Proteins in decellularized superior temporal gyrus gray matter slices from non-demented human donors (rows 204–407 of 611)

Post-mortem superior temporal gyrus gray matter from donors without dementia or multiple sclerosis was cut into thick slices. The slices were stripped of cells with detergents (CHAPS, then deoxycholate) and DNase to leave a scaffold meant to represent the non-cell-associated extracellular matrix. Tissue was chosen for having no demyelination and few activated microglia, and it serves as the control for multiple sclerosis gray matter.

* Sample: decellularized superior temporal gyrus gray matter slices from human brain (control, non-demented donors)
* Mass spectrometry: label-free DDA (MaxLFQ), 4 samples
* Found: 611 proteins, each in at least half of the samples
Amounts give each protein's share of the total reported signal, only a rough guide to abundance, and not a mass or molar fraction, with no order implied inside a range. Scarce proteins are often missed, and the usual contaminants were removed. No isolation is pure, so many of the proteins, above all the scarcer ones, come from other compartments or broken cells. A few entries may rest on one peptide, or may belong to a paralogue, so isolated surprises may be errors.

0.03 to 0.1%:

| Symbol | Accession | Description |
| --- | --- | --- |
| ACOT7 | O00154 | Cytosolic acyl coenzyme A thioester hydrolase |
| CCT3 | P49368 | T-complex protein 1 subunit gamma |
| DAAM2 | Q86T65 | Disheveled-associated activator of morphogenesis 2 |
| HADHB | P55084 | Trifunctional enzyme subunit beta, mitochondrial |
| HNRNPC | P07910 | Heterogeneous nuclear ribonucleoproteins C1/C2 |
| HSD17B12 | Q53GQ0 | Very-long-chain 3-oxoacyl-CoA reductase |
| HSPD1 | P10809 | 60 kDa heat shock protein, mitochondrial |
| PCBP2 | Q15366 | Poly(rC)-binding protein 2 |
| PRKAR1A | P10644 | cAMP-dependent protein kinase type I-alpha regulatory subunit |
| SLC12A2 | P55011 | Solute carrier family 12 member 2 |
| TPI1 | P60174 | Triosephosphate isomerase |
| UQCRFS1 | P47985 | Cytochrome b-c1 complex subunit Rieske, mitochondrial |
| YWHAQ | P27348 | 14-3-3 protein theta |

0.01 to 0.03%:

| Symbol | Accession | Protein name |
| --- | --- | --- |
| AAK1 | Q2M2I8 | AP2-associated protein kinase 1 |
| ACAN | P16112 | Aggrecan core protein |
| ACAT1 | P24752 | Acetyl-CoA acetyltransferase, mitochondrial |
| ACTN1 | P12814 | Alpha-actinin-1 |
| ACTN4 | O43707 | Alpha-actinin-4 |
| ADD1 | P35611 | Alpha-adducin |
| AK5 | Q9Y6K8 | Adenylate kinase isoenzyme 5 |
| ALDOA | P04075 | Fructose-bisphosphate aldolase A |
| ALDOC | P09972 | Fructose-bisphosphate aldolase C |
| ANK3 | Q12955 | Ankyrin-3 |
| ANKFY1 | Q9P2R3 | Rabankyrin-5 |
| ANXA5 | P08758 | Annexin A5 |
| AP2A1 | O95782 | AP-2 complex subunit alpha-1 |
| AP2M1 | Q96CW1 | AP-2 complex subunit mu |
| ARF4 | P18085 | ADP-ribosylation factor 4 |
| ARHGDIA | P52565 | Rho GDP-dissociation inhibitor 1 |
| ARL8B | Q9NVJ2 | ADP-ribosylation factor-like protein 8B |
| ASS1 | P00966 | Argininosuccinate synthase |
| ATIC | P31939 | Bifunctional purine biosynthesis protein ATIC |
| ATL1 | Q8WXF7 | Atlastin-1 |
| ATP2B1 | P20020 | Plasma membrane calcium-transporting ATPase 1 |
| ATP5MF | P56134 | ATP synthase F(0) complex subunit f, mitochondrial |
| ATP6V1B2 | P21281 | V-type proton ATPase subunit B, brain isoform |
| ATP6V1C1 | P21283 | V-type proton ATPase subunit C 1 |
| ATP6V1H | Q9UI12 | V-type proton ATPase subunit H |
| C4A | P0C0L4 | Complement C4-A |
| CALR | P27797 | Calreticulin |
| CAMK2D | Q13557 | Calcium/calmodulin-dependent protein kinase type II subunit delta |
| CAP1 | Q01518 | Adenylyl cyclase-associated protein 1 |
| CAP2 | P40123 | Adenylyl cyclase-associated protein 2 |
| CARNS1 | A5YM72 | Carnosine synthase 1 |
| CCT5 | P48643 | T-complex protein 1 subunit epsilon |
| CCT6A | P40227 | T-complex protein 1 subunit zeta |
| CCT7 | Q99832 | T-complex protein 1 subunit eta |
| CCT8 | P50990 | T-complex protein 1 subunit theta |
| CDC42 | P60953 | Cell division control protein 42 homolog |
| CDK5 | Q00535 | Cyclin-dependent kinase 5 |
| CKAP5 | Q14008 | Cytoskeleton-associated protein 5 |
| CLIC4 | Q9Y696 | Chloride intracellular channel protein 4 |
| CMPK1 | P30085 | UMP-CMP kinase |
| CNDP2 | Q96KP4 | Cytosolic non-specific dipeptidase |
| COASY | Q13057 | Bifunctional coenzyme A synthase |
| COMT | P21964 | Catechol O-methyltransferase |
| CPNE5 | Q9HCH3 | Copine-5 |
| CRYM | Q14894 | Ketimine reductase mu-crystallin |
| CTNNB1 | P35222 | Catenin beta-1 |
| CYB5R3 | P00387 | NADH-cytochrome b5 reductase 3 |
| CYFIP2 | Q96F07 | Cytoplasmic FMR1-interacting protein 2 |
| DCLK1 | O15075 | Serine/threonine-protein kinase DCLK1 |
| DDAH1 | O94760 | N(G),N(G)-dimethylarginine dimethylaminohydrolase 1 |
| DDX1 | Q92499 | ATP-dependent RNA helicase DDX1 |
| DDX39B | Q13838 | Spliceosome RNA helicase DDX39B |
| DNM1L | O00429 | Dynamin-1-like protein |
| DOCK5 | Q9H7D0 | Dedicator of cytokinesis protein 5 |
| DPYSL3 | Q14195 | Dihydropyrimidinase-related protein 3 |
| DPYSL5 | Q9BPU6 | Dihydropyrimidinase-related protein 5 |
| DST | Q03001 | Dystonin |
| DSTN | P60981 | Destrin |
| DYNC1LI2 | O43237 | Cytoplasmic dynein 1 light intermediate chain 2 |
| EEF1G | P26641 | Elongation factor 1-gamma |
| ELMO1 | Q92556 | Engulfment and cell motility protein 1 |
| ENO2 | P09104 | Gamma-enolase |
| ETFA | P13804 | Electron transfer flavoprotein subunit alpha, mitochondrial |
| FARP1 | Q9Y4F1 | FERM, ARHGEF and pleckstrin domain-containing protein 1 |
| FHL1 | Q13642 | Four and a half LIM domains protein 1 |
| FYN | P06241 | Tyrosine-protein kinase Fyn |
| GET3 | O43681 | ATPase GET3 |
| GJA1 | P17302 | Gap junction alpha-1 protein |
| GLS | O94925 | Glutaminase kidney isoform, mitochondrial |
| GNA11 | P29992 | Guanine nucleotide-binding protein subunit alpha-11 |
| GNAZ | P19086 | Guanine nucleotide-binding protein G(z) subunit alpha |
| GSTM3 | P21266 | Glutathione S-transferase Mu 3 |
| GUK1 | Q16774 | Guanylate kinase |
| HAPLN1 | P10915 | Hyaluronan and proteoglycan link protein 1 |
| HNRNPA1 | P09651 | Heterogeneous nuclear ribonucleoprotein A1 |
| HNRNPH3 | P31942 | Heterogeneous nuclear ribonucleoprotein H3 |
| HNRNPM | P52272 | Heterogeneous nuclear ribonucleoprotein M |
| HP1BP3 | Q5SSJ5 | Heterochromatin protein 1-binding protein 3 |
| HSP90AB2P | Q58FF8 | Putative heat shock protein HSP 90-beta 2 |
| HSP90B1 | P14625 | Endoplasmin |
| HSPA4L | O95757 | Heat shock 70 kDa protein 4L |
| HSPA9 | P38646 | Stress-70 protein, mitochondrial |
| HSPH1 | Q92598 | Heat shock protein 105 kDa |
| IDH3A | P50213 | Isocitrate dehydrogenase [NAD] subunit alpha, mitochondrial |
| IDH3G | P51553 | Isocitrate dehydrogenase [NAD] subunit gamma, mitochondrial |
| IMMT | Q16891 | MICOS complex subunit MIC60 |
| KCNA2 | P16389 | Potassium voltage-gated channel subfamily A member 2 |
| KIF2A | O00139 | Kinesin-like protein KIF2A |
| KIF5C | O60282 | Kinesin heavy chain isoform 5C |
| KPNB1 | Q14974 | Importin subunit beta-1 |
| LGI3 | Q8N145 | Leucine-rich repeat LGI family member 3 |
| LIPE | Q05469 | Hormone-sensitive lipase |
| LMNA | P02545 | Prelamin-A/C |
| LSAMP | Q13449 | Limbic system-associated membrane protein |
| MAOB | P27338 | Amine oxidase [flavin-containing] B |
| MAP2K4 | P45985 | Dual specificity mitogen-activated protein kinase kinase 4 |
| MATR3 | P43243 | Matrin-3 |
| MDH2 | P40926 | Malate dehydrogenase, mitochondrial |
| MGST3 | O14880 | Glutathione S-transferase 3, mitochondrial |
| MOBP | Q13875 | Myelin-associated oligodendrocyte basic protein |
| MPP1 | Q00013 | 55 kDa erythrocyte membrane protein |
| MSN | P26038 | Moesin |
| MTCH2 | Q9Y6C9 | Mitochondrial carrier homolog 2 |
| MTHFD1 | P11586 | C-1-tetrahydrofolate synthase, cytoplasmic |
| MYLK | Q15746 | Myosin light chain kinase, smooth muscle |
| NBEAL1 | Q6ZS30 | Neurobeachin-like protein 1 |
| NCAN | O14594 | Neurocan core protein |
| NCDN | Q9UBB6 | Neurochondrin |
| NCKAP1 | Q9Y2A7 | Nck-associated protein 1 |
| NDUFA13 | Q9P0J0 | NADH dehydrogenase [ubiquinone] 1 alpha subcomplex subunit 13 |
| NDUFA9 | Q16795 | NADH dehydrogenase [ubiquinone] 1 alpha subcomplex subunit 9, mitochondrial |
| NDUFS2 | O75306 | NADH dehydrogenase [ubiquinone] iron-sulfur protein 2, mitochondrial |
| NDUFS3 | O75489 | NADH dehydrogenase [ubiquinone] iron-sulfur protein 3, mitochondrial |
| NPEPPS | P55786 | Puromycin-sensitive aminopeptidase |
| NUMA1 | Q14980 | Nuclear mitotic apparatus protein 1 |
| OGDH | Q02218 | 2-oxoglutarate dehydrogenase complex component E1 |
| OLA1 | Q9NTK5 | Obg-like ATPase 1 |
| OPA1 | O60313 | Dynamin-like GTPase OPA1, mitochondrial |
| OTUB1 | Q96FW1 | Ubiquitin thioesterase OTUB1 |
| PAFAH1B1 | P43034 | Platelet-activating factor acetylhydrolase IB subunit beta |
| PARP1 | P09874 | Poly [ADP-ribose] polymerase 1 |
| PC | P11498 | Pyruvate carboxylase, mitochondrial |
| PCBP1 | Q15365 | Poly(rC)-binding protein 1 |
| PDCD6IP | Q8WUM4 | Programmed cell death 6-interacting protein |
| PDHB | P11177 | Pyruvate dehydrogenase E1 component subunit beta, mitochondrial |
| PDIA3 | P30101 | Protein disulfide-isomerase A3 |
| PDXK | O00764 | Pyridoxal kinase |
| PEBP1 | P30086 | Phosphatidylethanolamine-binding protein 1 |
| PGD | P52209 | 6-phosphogluconate dehydrogenase, decarboxylating |
| PHB1 | P35232 | Prohibitin 1 |
| PHB2 | Q99623 | Prohibitin-2 |
| PIP4K2A | P48426 | Phosphatidylinositol 5-phosphate 4-kinase type-2 alpha |
| PLLP | Q9Y342 | Plasmolipin |
| PPP1CB | P62140 | Serine/threonine-protein phosphatase PP1-beta catalytic subunit |
| PPP2R1A | P30153 | Serine/threonine-protein phosphatase 2A 65 kDa regulatory subunit A alpha isoform |
| PRDX2 | P32119 | Peroxiredoxin-2 |
| PRDX5 | P30044 | Peroxiredoxin-5, mitochondrial |
| PRKACB | P22694 | cAMP-dependent protein kinase catalytic subunit beta |
| PRKCA | P17252 | Protein kinase C alpha type |
| PRKCB | P05771 | Protein kinase C beta type |
| PRKCG | P05129 | Protein kinase C gamma type |
| PRKDC | P78527 | DNA-dependent protein kinase catalytic subunit |
| PTGES3 | Q15185 | Prostaglandin E synthase 3 |
| RAB18 | Q9NP72 | Ras-related protein Rab-18 |
| RAB1B | Q9H0U4 | Ras-related protein Rab-1B |
| RAB2A | P61019 | Ras-related protein Rab-2A |
| RAB5C | P51148 | Ras-related protein Rab-5C |
| RAB7A | P51149 | Ras-related protein Rab-7a |
| RAP1GDS1 | P52306 | Rap1 GTPase-GDP dissociation stimulator 1 |
| RHOB | P62745 | Rho-related GTP-binding protein RhoB |
| RPL4 | P36578 | Large ribosomal subunit protein uL4 |
| RPL7 | P18124 | Large ribosomal subunit protein uL30 |
| RPN1 | P04843 | Dolichyl-diphosphooligosaccharide--protein glycosyltransferase subunit 1 |
| RTN1 | Q16799 | Reticulon-1 |
| SCRN1 | Q12765 | Secernin-1 |
| SEPTIN9 | Q9UHD8 | Septin-9 |
| SLC25A13 | Q9UJS0 | Electrogenic aspartate/glutamate antiporter SLC25A13, mitochondrial |
| SLC25A5 | P05141 | ADP/ATP translocase 2 |
| SLC3A2 | P08195 | Amino acid transporter heavy chain SLC3A2 |
| SLC44A1 | Q8WWI5 | Choline transporter-like protein 1 |
| SPTBN2 | O15020 | Spectrin beta chain, non-erythrocytic 2 |
| SRCIN1 | Q9C0H9 | SRC kinase signaling inhibitor 1 |
| STK39 | Q9UEW8 | STE20/SPS1-related proline-alanine-rich protein kinase |
| STOM | P27105 | Stomatin |
| STX1B | P61266 | Syntaxin-1B |
| SYN1 | P17600 | Synapsin-1 |
| SYNJ1 | O43426 | Synaptojanin-1 |
| TCP1 | P17987 | T-complex protein 1 subunit alpha |
| TECR | Q9NZ01 | Very-long-chain enoyl-CoA reductase |
| TJP1 | Q07157 | Tight junction protein 1 |
| TLN2 | Q9Y4G6 | Talin-2 |
| TOMM70 | O94826 | Mitochondrial import receptor subunit TOM70 |
| TPP1 | O14773 | Tripeptidyl-peptidase 1 |
| UBXN6 | Q9BZV1 | UBX domain-containing protein 6 |
| UGP2 | Q16851 | UTP--glucose-1-phosphate uridylyltransferase |
| UQCRC2 | P22695 | Cytochrome b-c1 complex subunit 2, mitochondrial |
| VPS35 | Q96QK1 | Vacuolar protein sorting-associated protein 35 |
| VPS4A | Q9UN37 | Vacuolar protein sorting-associated protein 4A |
| VSNL1 | P62760 | Visinin-like protein 1 |
| WDR1 | O75083 | WD repeat-containing protein 1 |
| XRCC6 | P12956 | X-ray repair cross-complementing protein 6 |
| YWHAB | P31946 | 14-3-3 protein beta/alpha |

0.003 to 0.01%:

| Gene | Protein id | Description |
| --- | --- | --- |
| CLU | P10909 | Clusterin |
| CRYL1 | Q9Y2S2 | Lambda-crystallin homolog |
| IGKC | P01834 | Immunoglobulin kappa constant |
| MTMR10 | Q9NXD2 | Myotubularin-related protein 10 |
| PLCL1 | Q15111 | Inactive phospholipase C-like protein 1 |
| PMVK | Q15126 | Phosphomevalonate kinase |
| PPP2R5D | Q14738 | Serine/threonine-protein phosphatase 2A 56 kDa regulatory subunit delta isoform |
| PSAT1 | Q9Y617 | Phosphoserine aminotransferase |
| STXBP3 | O00186 | Syntaxin-binding protein 3 |